ASMTL – Probable bifunctional dTTP/UTP pyrophosphatase/methyltransferase protein, Homo sapiens (entries 1 to 243 of 730)

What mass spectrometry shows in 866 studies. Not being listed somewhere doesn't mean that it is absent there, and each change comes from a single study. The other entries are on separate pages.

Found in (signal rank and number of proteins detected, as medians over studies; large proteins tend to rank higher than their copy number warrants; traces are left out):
* colon cancer cells [rank 170 of 6100 (1 study)]
* germinal vesicle oocytes [rank 230 of 6000 (1 study)]
* 2-cell embryo [rank 270 of 6100 (1 study)]
* TEX cells [rank 300 of 6800 (1 study)]
* oocytes [rank 160 of 1900 (1 study)]
* blastocyst [rank 480 of 5800 (1 study)]
* embryoid bodies [rank 670 of 7200 (1 study)]
* MEG-01 cells [rank 720 of 7300 (2 studies, 590 to 860)]
* T2 cells [rank 580 of 4700 (1 study)]
* GSC456 glioblastoma stem cells [rank 810 of 7000 (1 study)]
* interventricular septum [rank 730 of 5400 (1 study)]
* KG-1 cells [rank 810 of 6000 (1 study)]
* MCF7 and T47D cells [rank 910 of 7400 (1 study)]
* lentoid bodies [rank 1000 of 8700 (1 study)]
* NCI-H1975 cells [rank 1000 of 7900 (1 study)]
* MIA PaCa-2 cells [rank 840 of 5200 (11 studies, middle half 700 to 1500)]
* monocyte-derived mature dendritic cells [rank 740 of 3900 (1 study)]
* iPSC-derived retinal pigment epithelium [rank 1100 of 7600 (1 study)]
* BLM cells [rank 1100 of 7700 (1 study)]
* iPSC-derived midbrain progenitor cells [rank 1000 of 6700 (1 study)]
* monocyte-derived mature dendritic cells (Homo sapiens with Human alphaherpesvirus 2) [rank 790 of 3900 (1 study)]
* mature monocyte-derived dendritic cells (Homo sapiens with human herpesvirus 2) [rank 790 of 3800 (1 study)]
* telencephalic organoids [rank 990 of 5900 (1 study)]
* retinal pigment epithelium [rank 1100 of 7100 (1 study)]
* CD34+ hematopoietic stem/progenitor cells [rank 1100 of 7000 (1 study)]
* monocyte-derived mature dendritic cells (Homo sapiens with Human alphaherpesvirus 1) [rank 830 of 3900 (1 study)]
* U1 cells (Homo sapiens with Human immunodeficiency virus 1) [rank 1100 of 6400 (1 study)]
* anterior lens capsule [rank 990 of 5500 (1 study)]
* ovarian clear cell carcinoma cells [rank 1100 of 6100 (1 study)]
* RS4;11 cells [rank 1000 of 5800 (1 study)]
* NALM-6 cells [rank 1200 of 8100 (1 study)]
* MRC-5 cells [rank 1100 of 5900 (1 study)]
* lens [rank 420 of 880 (2 studies, 380 to 460)]
* sperm [rank 1000 of 5000 (5 studies, 760 to 3300)]
* MCF7-TR cells [rank 800 of 3100 (1 study)]
* H9 embryonic stem cells [rank 980 of 4600 (1 study)]
* iPS cells [rank 840 of 3400 (5 studies, 500 to 4300)]
* mature monocyte-derived dendritic cells [rank 890 of 3800 (1 study)]
* iPSC-derived cardiac cells [rank 1200 of 6800 (1 study)]
* SET-2 cells [rank 1100 of 5900 (1 study)]
* iPSC-derived neurons [rank 1200 of 6800 (6 studies, 920 to 1900)]
* MRC-5 cells (Homo sapiens with Simian adenovirus Y25 with Severe acute respiratory syndrome coronavirus 2) [rank 1100 of 5900 (1 study)]
* midbrain organoids [rank 1000 of 4400 (2 studies, 900 to 1100)]
* trophoblast stem cells [rank 1100 of 5200 (2 studies, 430 to 1800)]
* RC-K8 cells [rank 1300 of 7800 (1 study)]
* iPSC-derived cortical neurons [rank 1100 of 5500 (2 studies, 1100 to 1200)]
* left ventricle myocardium [rank 800 of 2700 (2 studies, 740 to 860)]
* iPSC-derived neuronal cells [rank 1400 of 7600 (1 study)]
* NCI-H2030 cells [rank 1200 of 5600 (2 studies, 1100 to 1200)]
* cerebral organoids [rank 1200 of 6100 (7 studies, 600 to 2600)]
* SaOS-2 cells [rank 1100 of 5400 (2 studies, 1100 to 1200)]
* induced neurons [rank 1200 of 5900 (5 studies, 730 to 1500)]
* induced pluripotent stem cells [rank 1400 of 7500 (16 studies, middle half 1200 to 1800)]
* endothelial cells [rank 1100 of 4300 (1 study)]
* OCI-Ly1 cells [rank 1500 of 7900 (1 study)]
* KG-1a cells [rank 1300 of 6000 (1 study)]
* right atrium [rank 1300 of 5200 (2 studies, 1100 to 1500)]
* glioblastoma cells [rank 1400 of 6400 (5 studies, 550 to 2600)]
* iPSC-derived myoblasts [rank 1400 of 5700 (1 study)]
* KBM-7 cells [rank 1600 of 7500 (1 study)]
* pericytes [rank 1500 of 6500 (1 study)]
* JJN-3 cells [rank 1700 of 8400 (1 study)]
* mobilized peripheral blood CD34+ cells [rank 1700 of 8300 (1 study)]
* left atrial appendage [rank 860 of 2200 (1 study)]
* mature monocyte-derived dendritic cells (Homo sapiens with human herpesvirus 1) [rank 1100 of 3800 (1 study)]
* A431 cells [rank 1700 of 7900 (1 study)]
* right ventricle myocardium [rank 970 of 2600 (1 study)]
* CD4+ CAR-T cells [rank 1400 of 5100 (1 study)]
* iPSC-derived astrocytes (Homo sapiens with JC polyomavirus) [rank 1700 of 7600 (1 study)]
* paraganglioma [rank 1100 of 3500 (1 study)]
* fibroblasts (Homo sapiens with Murine respirovirus) [rank 1600 of 7300 (1 study)]
* embryonic stem cells [rank 1600 of 7200 (5 studies, 740 to 2800)]
* brain organoids (Homo sapiens with Oropouche virus) [rank 1400 of 5200 (1 study)]
* WaGa cells (Homo sapiens with Merkel cell polyomavirus) [rank 1300 of 4200 (1 study)]
* left atrium [rank 1400 of 5300 (1 study)]
* kidney tubulointerstitium [rank 1600 of 6800 (1 study)]
* brainstem organoids [rank 1100 of 3000 (1 study)]
* neural stem cell spheroids [rank 1000 of 2600 (1 study)]
* GAMG cells [rank 1700 of 7000 (2 studies, 1100 to 2200)]
* iPSC-derived neural cells [rank 1800 of 8300 (1 study)]
* CD8+ CAR-T cells [rank 1600 of 6400 (1 study)]
* SCC13 cells [rank 1300 of 4400 (1 study)]
* high-grade glioma [rank 1200 of 3500 (2 studies, 200 to 2200)]
* stem cell-derived cerebral organoids [rank 1500 of 5600 (1 study)]
* NCM460 cells [rank 740 of 1300 (1 study)]
* tear fluid [rank 1100 of 3100 (3 studies, 840 to 1500)]
* foreskin fibroblasts [rank 1500 of 5100 (2 studies, 1200 to 1700)]
* microglia [rank 1700 of 7200 (1 study)]
* heart left ventricle [rank 1700 of 6800 (2 studies, 1400 to 2000)]
* CHME3 cells [rank 1300 of 3800 (1 study)]
* HMy2.C1R cells [rank 1800 of 7700 (1 study)]
* Patu-T cells [rank 1100 of 2800 (1 study)]
* olfactory bulb [rank 1100 of 3000 (2 studies, 1000 to 1300)]
* HPNE cells [rank 1500 of 4900 (1 study)]
* dental pulp stem cells [rank 1400 of 4400 (1 study)]
* liver [rank 1400 of 4800 (18 studies, middle half 1400 to 1600)]
* mammary xenograft tumor (Homo sapiens with Mus musculus) [rank 1900 of 8100 (1 study)]
* NB4 cells [rank 1600 of 6000 (1 study)]
* GP2d cells [rank 1700 of 6200 (1 study)]
* lung microvascular endothelial cells [rank 1400 of 4600 (1 study)]
* pluripotent stem cell-derived neurons [rank 1400 of 4100 (1 study)]
* brainstem [rank 1400 of 4000 (1 study)]
* neural progenitor cells [rank 1800 of 7300 (3 studies, 1600 to 1900)]
* HFFF-TERT fibroblasts (Homo sapiens with human cytomegalovirus) [rank 1600 of 5800 (1 study)]
* pancreas [rank 1500 of 4500 (5 studies, 1200 to 2700)]
* glomeruli [rank 1400 of 4000 (2 studies, 1200 to 1600)]
* Capan-2 cells [rank 1500 of 4900 (1 study)]
* fibroblasts (Homo sapiens with human cytomegalovirus) [rank 1800 of 6600 (1 study)]
* RPMI-8226 cells [rank 1500 of 4900 (3 studies, 990 to 4700)]
* iPSC-derived midbrain dopaminergic neurons [rank 1800 of 6800 (2 studies, 1700 to 2000)]
* primary hepatocytes [rank 1600 of 5400 (2 studies, 1500 to 1700)]
* A673 cells [rank 1700 of 5900 (2 studies, 1500 to 1900)]
* CA1 region of hippocampus [rank 1600 of 5300 (1 study)]
* NLF cells [rank 1300 of 3600 (1 study)]
* cortical organoids [rank 1600 of 4900 (4 studies, 570 to 3200)]
* SEM cells [rank 2000 of 8100 (1 study)]
* skin mast cells [rank 1200 of 2900 (1 study)]
* ME-1 cells [rank 1700 of 5800 (1 study)]
* AML cells [rank 1700 of 6000 (3 studies, 1500 to 4500)]
* ML-2 cells [rank 1700 of 5800 (1 study)]
* leukemic stem/progenitor cells [rank 2000 of 7800 (1 study)]
* prefrontal cortex [rank 1600 of 5100 (2 studies, 1100 to 2100)]
* pericytes (Homo sapiens with Human immunodeficiency virus 1 with Severe acute respiratory syndrome coronavirus 2) [rank 1800 of 6500 (1 study)]
* QH cells [rank 1400 of 3500 (1 study)]
* kidney tubular epithelial cells [rank 2200 of 9200 (1 study)]
* iPSC-derived cardiomyocyte differentiation culture [rank 1500 of 4400 (1 study)]
* T cells [rank 1500 of 4100 (4 studies, 550 to 1600)]
* rectal cancer [rank 1500 of 4000 (1 study)]
* placenta barrier model [rank 1900 of 7000 (1 study)]
* MV4-11 cells [rank 1800 of 6300 (6 studies, 1000 to 3300)]
* UPMM3 cells [rank 1300 of 3200 (1 study)]
* tumor [rank 1800 of 6200 (1 study)]
* liver endothelial cells [rank 2100 of 8400 (1 study)]
* PeTa cells [rank 1400 of 3700 (1 study)]
* pancreatic neuroendocrine neoplasm [rank 2000 of 7000 (1 study)]
* pericytes (Homo sapiens with Severe acute respiratory syndrome coronavirus 2) [rank 1900 of 6500 (1 study)]
* MCF-7 cells [rank 1600 of 4600 (30 studies, middle half 1100 to 2100)]
* peripheral blood leukocytes [rank 1500 of 4100 (1 study)]
* HPAF-II cells [rank 1700 of 4900 (1 study)]
* MUTZ-3 cells [rank 1500 of 4200 (1 study)]
* THP-1 macrophages (Homo sapiens with Vaccinia virus) [rank 2000 of 7200 (1 study)]
* bone marrow mesenchymal stem cells [rank 1800 of 5500 (2 studies, 1500 to 2000)]
* lymphoma cell lines [rank 2300 of 9100 (1 study)]
* kidney cortex [rank 1900 of 6200 (1 study)]
* right atrial appendage [rank 1500 of 3900 (1 study)]
* lymphoblastoid cells [rank 1400 of 3600 (2 studies, 1400 to 1500)]
* hepatocyte spheroids [rank 1400 of 3400 (2 studies, 1100 to 1800)]
* iPSC-derived dopaminergic neurons [rank 2300 of 8800 (1 study)]
* skin-derived mast cells [rank 1500 of 4100 (1 study)]
* patient-derived tumoroids [rank 2000 of 6600 (1 study)]
* breast [rank 1900 of 5900 (3 studies, 1500 to 3000)]
* RCC4 cells [rank 1900 of 6300 (1 study)]
* medulloblastoma [rank 2100 of 7700 (2 studies, 1500 to 2700)]
* A2780 cells [rank 2100 of 7300 (3 studies, 2000 to 2900)]
* mammary epithelial and breast cancer cell lines [rank 1600 of 4300 (1 study)]
* EOL-1 cells [rank 1900 of 5900 (1 study)]
* A549 cells (Homo sapiens with Simian adenovirus Y25 with Severe acute respiratory syndrome coronavirus 2) [rank 1900 of 6400 (1 study)]
* JeKo-1 cells [rank 1800 of 5500 (1 study)]
* LS1034 cells [rank 2200 of 7900 (1 study)]
* renal proximal tubular epithelial cells [rank 2100 of 7500 (1 study)]
* OCI-AML2 cells [rank 1800 of 5200 (2 studies, 1700 to 1800)]
* blood platelets [rank 1500 of 3700 (2 studies, 1000 to 1900)]
* bone marrow plasma cells [rank 1900 of 5900 (1 study)]
* NT2-D1 cells [rank 1700 of 4800 (1 study)]
* cartilage chondrocytes [rank 1400 of 3100 (1 study)]
* white matter [rank 1400 of 3100 (4 studies, 850 to 1600)]
* RKO cells [rank 1800 of 5600 (8 studies, middle half 1700 to 2100)]
* choroid plexus organoids [rank 2000 of 6300 (1 study)]
* cultured cancer cells [rank 2300 of 8300 (1 study)]
* MOLM-13 cells [rank 1900 of 5800 (3 studies, 1700 to 4500)]
* pancreatic duct-like organoids [rank 1800 of 5200 (2 studies, 1600 to 1900)]
* BT-549 cells [rank 1900 of 5900 (4 studies, 1800 to 2600)]
* osteoblasts [rank 2100 of 7100 (1 study)]
* synovial fibroblasts [rank 1900 of 6000 (1 study)]
* epithelial cells [rank 1300 of 2900 (1 study)]
* glomerulus [rank 1100 of 1800 (2 studies, 1000 to 1100)]
* MOLT-4 cells [rank 1900 of 5600 (2 studies, 1400 to 2300)]
* entorhinal cortex [rank 1800 of 4800 (1 study)]
* mesenchymal stem cells [rank 2000 of 6300 (3 studies, 1400 to 2200)]
* aortic endothelial cells [rank 2300 of 8600 (1 study)]
* urothelial cells [rank 2200 of 7500 (1 study)]
* differentiated neural progenitor cells [rank 2000 of 5900 (1 study)]
* CD8+ T cell clones [rank 1400 of 2800 (1 study)]
* internal thoracic artery endothelial cells [rank 1400 of 3000 (1 study)]
* SD-1 cells [rank 1900 of 5700 (1 study)]
* hippocampus [rank 1700 of 4200 (3 studies, 1600 to 1700)]
* tumor pericytes [rank 1900 of 5600 (1 study)]
* HCT116 cells [rank 1900 of 5800 (27 studies, middle half 1600 to 2400)]
* UPMM2 cells [rank 1400 of 3000 (1 study)]
* HPB-ALL cells [rank 1500 of 3200 (1 study)]
* perirhinal cortex [rank 1800 of 4900 (1 study)]
* renal proximal tubular epithelial cells (Homo sapiens with BK polyomavirus) [rank 2200 of 7500 (1 study)]
* bone marrow mesenchymal progenitor cells [rank 1500 of 3500 (1 study)]
* prostate cancer organoids [rank 2200 of 7100 (1 study)]
* LNCaP cells [rank 2000 of 6100 (6 studies, 1300 to 3100)]
* urothelial cells (Homo sapiens with BK polyomavirus) [rank 2300 of 7500 (1 study)]
* pancreatic cancer cells [rank 2200 of 7000 (2 studies, 670 to 3700)]
* hepatocytes [rank 1600 of 3500 (7 studies, 1000 to 2200)]
* mesangial cells [rank 2200 of 6800 (1 study)]
* cerebellum [rank 1600 of 3700 (3 studies, 1300 to 2000)]
* retina [rank 1700 of 4100 (2 studies, 1400 to 2000)]
* MKL-1 cells (Homo sapiens with Merkel cell polyomavirus) [rank 1700 of 3900 (1 study)]
* CHLA-266 cells [rank 1400 of 2700 (1 study)]
* articular chondrocytes [rank 2300 of 7200 (1 study)]
* cervical squamous cell carcinoma cells [rank 2100 of 6300 (1 study)]
* 22Rv1 cells [rank 2000 of 5600 (6 studies, 1300 to 2600)]
* AML blasts [rank 2000 of 5800 (2 studies, 1600 to 2500)]
* iPSC-derived cardiomyocytes [rank 2100 of 6200 (5 studies, 880 to 4000)]
* SUIT-2.028 cells [rank 1100 of 1700 (1 study)]
* cardiac endothelial cells [rank 2500 of 8400 (1 study)]
* double-positive cells [rank 2100 of 5800 (1 study)]
* adipose tissue mast cells [rank 1500 of 3000 (1 study)]
* brain endothelial cells [rank 2500 of 8500 (1 study)]
* iPSC-derived astrocytes [rank 2200 of 6800 (4 studies, 1700 to 4200)]
* platelets [rank 1600 of 3500 (4 studies, 1000 to 2500)]
* NIH:OVCAR-3 cells [rank 1900 of 4900 (1 study)]
* heart [rank 1500 of 3100 (2 studies, 1300 to 1800)]
* endothelial colony forming cells [rank 2500 of 8300 (1 study)]
* pancreatic tumor [rank 2500 of 8200 (2 studies, 2400 to 2600)]
* liver sinusoidal endothelial cells [rank 2300 of 6800 (1 study)]
* CD34+ bone marrow cells [rank 1800 of 4100 (1 study)]
* metastatic pancreatic ductal adenocarcinoma tumor [rank 2300 of 7000 (1 study)]
* HepaRG cells [rank 1300 of 2400 (1 study)]
* skeletal muscle fibers [rank 1600 of 3200 (1 study)]
* skeletal muscle myotubes [rank 1600 of 3400 (2 studies, 920 to 2300)]
* U2OS cells [rank 2300 of 6700 (12 studies, middle half 1700 to 2800)]
* pluripotent stem cells [rank 2100 of 5600 (1 study)]
* prostate cancer cells [rank 2700 of 9600 (1 study)]
* bone marrow mesenchymal stromal cells [rank 2100 of 5800 (1 study)]
* U937 cells [rank 2100 of 5800 (5 studies, 1700 to 2300)]
* U-87 MG cells [rank 2500 of 7900 (2 studies, 2100 to 2800)]
* ChiPS4 cells [rank 1700 of 3900 (1 study)]
* coronary artery endothelial cells [rank 1900 of 4700 (3 studies, 1400 to 2600)]
* fibroblasts [rank 2300 of 6800 (5 studies, 1500 to 4500)]
* blood outgrowth endothelial cells [rank 2600 of 8300 (1 study)]
* soleus muscle [rank 2100 of 5800 (1 study)]
* aortic smooth muscle cells [rank 2000 of 5300 (1 study)]
* prostate tumor orthograft (Homo sapiens with Mus musculus) [rank 1500 of 3000 (1 study)]
* peripheral blood mononuclear cells [rank 2200 of 6100 (4 studies, 2000 to 2800)]
* kidney endothelial cells [rank 2600 of 8500 (1 study)]
* HEL92.1.7 cells [rank 2200 of 5800 (1 study)]
* MM.1S cells [rank 2400 of 6900 (4 studies, 1900 to 3800)]
* neurons [rank 2100 of 5800 (1 study)]